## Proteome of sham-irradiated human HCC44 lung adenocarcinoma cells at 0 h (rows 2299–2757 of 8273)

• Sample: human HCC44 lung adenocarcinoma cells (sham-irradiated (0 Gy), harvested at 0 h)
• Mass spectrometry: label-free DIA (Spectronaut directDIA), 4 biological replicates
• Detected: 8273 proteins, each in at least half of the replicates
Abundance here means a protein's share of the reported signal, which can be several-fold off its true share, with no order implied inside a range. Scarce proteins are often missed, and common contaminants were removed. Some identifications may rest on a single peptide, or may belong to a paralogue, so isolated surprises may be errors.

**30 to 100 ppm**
• AAK1
• AARS2
• AASDHPPT
• ABCC4
• ABCF3
• ABRACL
• ACAD8
• ACAT2
• ACOT8
• ACOX3
• ACSF3
• ACTN2
• ADK
• ADSS2
• AFDN
• AGMAT
• AGPAT5
• AIDA
• AIFM2
• AK1
• ALG11
• ALG2
• ANKHD1
• ANKLE2
• ANO6
• AP3M1
• APLP2
• APOL2
• AQR
• ARFGAP1
• ARFIP1
• ARFRP1
• ARHGAP17
• B3GAT3
• B4GAT1
• BCL2L13
• BLTP2
• BLVRA
• BOD1
• BTF3
• C19orf25
• C1D
• C1QTNF3
• CAPZA1
• CARD19
• CAV2
• CCDC22
• CCDC6
• CCNB1
• CCZ1B/CCZ1
• CD2BP2
• CDIPT
• CDK11B
• CDK12
• CDKN2AIPNL
• CEBPZ
• CEMIP2
• CERS6
• CES1
• CHAF1A
• CHCHD1
• CHERP
• CHRAC1
• CHST11
• CLP1
• CLPB
• CMAS
• CMPK1
• CMTR1
• CNDP2
• CNPY3
• COA6
• COL12A1
• COL5A1
• COPE
• COQ8A
• COQ9
• CRELD2
• CSNK1A1
• CSNK2B
• CST3
• CTSA
• CUL2
• CUL4B
• CUTA
• CXCL5
• CYP20A1
• DAP
• DCTN1
• DDX20
• DDX24
• DDX54
• DDX56
• DDX6
• DHX29
• DHX36
• DHX37
• DIP2A
• DIP2B
• DLGAP5
• DMAC2L
• DNAJB1
• DNAJC13
• DNAJC16
• DNPH1
• DNTTIP1
• DNTTIP2
• DPYSL2
• DRAP1
• DYNLT1
• EBNA1BP2
• EIF1
• EIF2D
• EIF5B
• ELOC
• EMG1
• EML4
• ENDOG
• ENG
• ENSA
• EOGT
• EPHB2
• EPS15L1
• ERCC2
• ERLEC1
• ESRP2
• EXD2
• EXOC1
• EXOSC10
• EXOSC4
• EXOSC5
• EXOSC6
• FAH
• FAM136A
• FHL2
• FMR1
• FOXRED1
• FSTL1
• FXR2
• GABPA
• GGCT
• GGCX
• GIPC1
• GLA
• GLRX5
• GM2A
• GMEB2
• GNAI2
• GNAL
• GNL2
• GNL3L
• GOLGA4
• GPAT4
• GPR107
• GPT2
• GRAMD1B
• GTF2A2
• GTF2B
• GTF2F1
• GTF3C1
• GTF3C2
• GTF3C3
• GUF1
• HCCS
• HGF
• HIP1R
• HMGN2
• HS2ST1
• HSPA14
• HSPBP1
• IDE
• IDH3G
• INTS1
• INTS11
• IRF2BP1
• IRF2BPL
• ISCU
• ITGB5
• ITSN2
• JPT1
• JUND
• KCT2
• KDELR2
• KDSR
• KHDC4
• KIAA0319L
• KIF2A
• KIF2C
• KIF4A
• KIN
• KRR1
• LAMA5
• LAS1L
• LDLR
• LEMD3
• LOXL2
• LPXN
• LRP8
• LSM12
• LSM14A
• LSM14B
• LSM6
• LSM8
• LUC7L
• LUC7L2
• LYN
• LYRM2
• MAD1L1
• MAGOH
• MAIP1
• MAP1A
• MAT2A
• MB21D2
• MBLAC2
• MBOAT2
• MCCC1
• MDC1
• MDN1
• MED1
• MED16
• MEPCE
• METTL17
• METTL9
• MFN1
• MICOS13
• MIOS
• MISP
• MOB1A
• MOB4
• MORC2
• MPRIP
• MRM1
• MRPL16
• MRPL40
• MRPL46
• MRPS10
• MRPS12
• MRPS35
• MRS2
• MSH3
• MTERF3
• MTERF4
• MTIF2
• MTX2
• MVP
• NADK2
• NANS
• NAPA
• NARS2
• NAT14
• NCAPG2
• NDUFA1
• NDUFA7
• NDUFAF5
• NDUFAF7
• NDUFB1
• NDUFB11
• NELFB
• NELFE
• NFU1
• NIP7
• NOB1
• NOL11
• NOP53
• NOP58
• NRP2
• NSUN4
• NT5DC3
• NTMT1
• NUCB2
• NUDCD1
• NUDT5
• NUMA1
• ODR4
• OGT
• ORC3
• OS9
• OSBPL3
• OSTM1
• OTUB1
• P3H3
• P3H4
• PAFAH1B3
• PANX1
• PBXIP1
• PDP1
• PELO
• PET100
• PGM3
• PHF23
• PHLDA2
• PI4K2A
• PIGU
• PITPNB
• PLPP2
• PLPP3
• PNKP
• PNPLA6
• POGLUT1
• POGLUT2
• POLDIP3
• POLE3
• POLG2
• POLR1G
• POLR2E
• POLR2L
• POSTN
• POU2F1
• PPIE
• PPIH
• PPP1R12A
• PRCP
• PREB
• PRKAR1A
• PROS1
• PROSER2
• PRPF38B
• PSMD5
• PSME3
• PSMF1
• PSMG2
• PTBP3
• PYGB
• QDPR
• RAB27B
• RAB5B
• RAB6D
• RABGGTB
• RACGAP1
• RAD21
• RAI14
• RASA3
• RBBP4
• RBBP5
• RBM17
• RBM8A
• RCC1L
• RDH14
• RETREG3
• REXO2
• RGS19
• RHOT1
• RHOT2
• RING1
• RMND1
• RNF2
• RNPS1
• RPA1
• RPA2
• RPS19BP1
• RRS1
• RTCA
• RXRB
• SCAF8
• SCYL2
• SDAD1
• SDF2
• SEC11C
• SEC24A
• SEC24D
• SEL1L
• SELENOF
• SELENOT
• SERINC1
• SETD3
• SGTA
• SH3GLB1
• SIPA1
• SLAIN2
• SLC15A4
• SLC25A19
• SLC25A29
• SLC26A2
• SLC31A1
• SLC38A7
• SLC43A1
• SLC44A1
• SLC4A1AP
• SLC5A6
• SLCO4A1
• SMAD4
• SMAGP
• SMARCD2
• SNX27
• SPART
• SPECC1
• STAG2
• STK10
• STK26
• STUB1
• STX6
• STXBP1
• SYAP1
• TAX1BP3
• TGFBR1
• TIMM10B
• TIMM17A
• TIMMDC1
• TLCD3A
• TLK2
• TMA16
• TMEM115
• TMEM126A
• TMEM147
• TMEM160
• TMEM19
• TMEM63B
• TMEM87B
• TMF1
• TMUB1
• TNC
• TOR1A
• TOX4
• TRAPPC3
• TRAPPC5
• TSG101
• TSN
• TSPYL1
• TUBGCP3
• TUSC3
• TWSG1
• TXNL1
• UBE2H
• UBE2K
• UBL3
• UBLCP1
• UBQLN1
• UBTF
• UCHL3
• ULK1
• UNG
• UQCC3
• USO1
• USP3
• USP39
• UXS1
• VBP1
• VKORC1
• VMA12
• VPS53
• VWA8
• WDFY1
• WDHD1
• WDR18
• YIF1A
• YIPF3
• YLPM1
• YTHDF1
• YTHDF3
• YWHAB
• ZC3H4
• ZDHHC20
• ZDHHC5
• ZFR
• ZMIZ1
• ZMYM2
• ZNF292
• ZNF579
• ZNF593